**Cer 17:0;O3/16:0**

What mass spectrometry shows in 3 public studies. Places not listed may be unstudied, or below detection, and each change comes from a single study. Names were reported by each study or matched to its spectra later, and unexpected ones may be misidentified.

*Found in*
• bone (Homo sapiens) — 1 study
• MIA PaCa-2 cells (Homo sapiens) — 1 study
• bone marrow-derived macrophages (Mus musculus) — 1 study

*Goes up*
• skeletonised bone after 219-872 days outdoors vs fresh bone before placement [anterior midshaft tibial cortical bone of human female body donors]: quantified only in skeletonised (n=4)

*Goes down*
• LPS plus IFNγ vs untreated [bone marrow-derived macrophages from mice]: 3.5× (n=4)